== Rattus norvegicus Procathepsin L (Ctsl) ==

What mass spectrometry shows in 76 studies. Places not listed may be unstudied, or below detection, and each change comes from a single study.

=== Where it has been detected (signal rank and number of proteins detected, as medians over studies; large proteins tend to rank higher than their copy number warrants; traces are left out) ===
- dorsal striatum  rank 18 of 66 (1 study)
- prefrontal cortex  rank 18 of 64 (1 study)
- hypothalamus  rank 23 of 77 (1 study)
- amygdala  rank 23 of 76 (1 study)
- saliva  rank 62 of 360 (1 study)
- cerebrospinal fluid  rank 110 of 730 (2 studies, 100 to 120)
- kidney  rank 520 of 4000 (6 studies, 320 to 870)
- cultured neuronal cells  rank 730 of 6300 (1 study)
- bone marrow mesenchymal stromal cells  rank 900 of 7300 (1 study)
- thymus  rank 680 of 3800 (1 study)
- primitive heart tube  rank 1300 of 7100 (1 study)
- urine  rank 710 of 1900 (1 study)
- kidney tubules  rank 1300 of 5900 (1 study)
- atrial cardiomyocytes  rank 1100 of 4400 (1 study)
- cardiomyocytes  rank 1100 of 4000 (3 studies, 870 to 1100)
- heart primordium  rank 1500 of 7200 (1 study)
- spleen  rank 950 of 2600 (1 study)
- glomerulus  rank 1500 of 6200 (1 study)
- C6 cells  rank 700 of 1300 (1 study)
- RCS cells  rank 1100 of 3400 (1 study)
- PC12 cells  rank 1400 of 3700 (2 studies, 1200 to 1500)
- neurointermediate lobe of pituitary  rank 2000 of 7400 (2 studies, 1900 to 2100)
- submandibular gland  rank 1600 of 4700 (1 study)
- liver  rank 1400 of 3400 (9 studies, middle half 1200 to 1700)
- cardiac fibroblasts  rank 1300 of 2800 (1 study)
- heart  rank 1600 of 4100 (10 studies, middle half 1100 to 2200)
- medial prefrontal cortex  rank 1700 of 4500 (1 study)
- primary hepatocytes  rank 1200 of 2200 (1 study)
- heart ventricle  rank 1200 of 2100 (1 study)
- INS-1E cells  rank 2900 of 10000 (1 study)
- left atrium  rank 2200 of 5600 (1 study)
- INS-1 cells  rank 2100 of 5000 (1 study)
- ovary  rank 1500 of 2400 (1 study)
- spinal cord  rank 2200 of 4900 (3 studies, 1600 to 4000)
- INS-1 832/13 cells  rank 1800 of 3200 (1 study)
- testis  rank 1800 of 3000 (4 studies, 1100 to 2100)
- cardiomyocyte-neuron co-culture  rank 1600 of 2500 (1 study)
- right atrium  rank 2500 of 5700 (1 study)
- heart left ventricle  rank 2000 of 3400 (3 studies, 1400 to 2400)
- lung  rank 2400 of 5100 (3 studies, 1600 to 2800)
- cerebral cortex  rank 2100 of 3900 (1 study)
- skeletal muscle  rank 1700 of 2600 (2 studies, 1100 to 2300)
- Sertoli cells  rank 2300 of 4400 (1 study)
- frontal cortex  rank 2700 of 5800 (2 studies, 1500 to 3800)
- brain  rank 2600 of 5500 (2 studies, 1300 to 3900)
- right ventricle  rank 2600 of 5300 (1 study)
- left ventricle  rank 2600 of 5400 (1 study)
- neocortex  rank 2200 of 3300 (1 study)
- nucleus accumbens  rank 2600 of 4600 (3 studies, 23 to 3800)
- oligodendrocyte precursor cells  rank 2200 of 3400 (1 study)
- hippocampus  rank 3400 of 6800 (4 studies, 2900 to 3800)
- medial amygdala  rank 3100 of 4500 (1 study)

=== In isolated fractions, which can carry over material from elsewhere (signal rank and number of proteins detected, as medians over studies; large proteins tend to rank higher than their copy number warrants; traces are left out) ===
- C6 cells, culture medium  rank 20 of 630 (1 study)
- cultured neuronal cells, culture medium  rank 68 of 2900 (1 study)
- PC12 cells, culture medium  rank 96 of 1600 (2 studies, 72 to 120)
- primary hepatocytes, culture medium  rank 100 of 720 (1 study)
- neonatal ventricular myocytes, culture medium  rank 110 of 620 (1 study)
- outer renal cortex, depleted of abundant proteins  rank 260 of 1500 (1 study)
- juxtamedullary renal cortex, depleted of abundant proteins  rank 280 of 1500 (1 study)
- kidney, mitochondria  rank 210 of 810 (1 study)
- INS-1E cells, membranes  rank 1700 of 9300 (1 study)

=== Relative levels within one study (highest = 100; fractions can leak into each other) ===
- kidney 100, liver 25, heart 24, spleen 15, down to lung 6
- kidney 100, testis 26, skeletal muscle 17, lung 15
- fractions of INS-1E cells: membranes 100, whole 49, nucleus 15, cytoplasm 10

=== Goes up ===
- angiotumoroid (tumor cells plus microvascular fragments) vs microvascular fragment spheroid — angiotumoroids of primary rat breast tumor cells co-cultured with adipose-derived microvascular fragments in low-attachment culture vs spheroids of rat adipose-derived microvascular fragments grown in low-attachment culture — 1.6x (n=4)
- NHE6 knockout vs wild type — hippocampus of young (1.5-month-old) male rats — 1.4x (n=7)
- pork protein diet vs casein diet — liver of male Sprague-Dawley rats — 2x (n=10)
- VAMP7 knockout vs wild type — secreted proteins in the culture medium of rat PC12 cells — 3.4x (n=3)
- ATG5 knockout vs wild type — rat PC12 cells (total cell lysate) — 1.9x (n=3)
- 3D spheroid culture vs 2D monolayer culture — primary cells from DMBA-induced mammary tumours of female Wistar rats, expanded in culture — 2x (n=5)

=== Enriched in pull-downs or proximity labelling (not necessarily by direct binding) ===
- UV crosslinking vs no UV, after pacSph labelling — streptavidin pull-downs of pacSph-labelled sphingolipid-protein complexes from Sgpl1-knockout rat Ins1E cells — 6.3x (n=4, technical repeats)

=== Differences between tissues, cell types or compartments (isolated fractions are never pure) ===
- cytoplasm vs total lysate — Rattus norvegicus INS-1E cells — 7x lower (n=3)
- membrane fraction vs total lysate — Rattus norvegicus INS-1E cells — 1.6x higher (n=3)
- nucleus vs total lysate — Rattus norvegicus INS-1E cells — 3.3x lower (n=3)
- kidney vs lung — Rattus norvegicus — 20x higher (n=8, technical repeats)
- kidney vs liver — Rattus norvegicus — 6x higher (n=3)
- lung vs kidney — Rattus norvegicus — 7.1x lower (n=4)
- leg muscle vs kidney — Rattus norvegicus — 5.1x lower (n=4)
- testis vs kidney — Rattus norvegicus — 3.7x lower (n=4)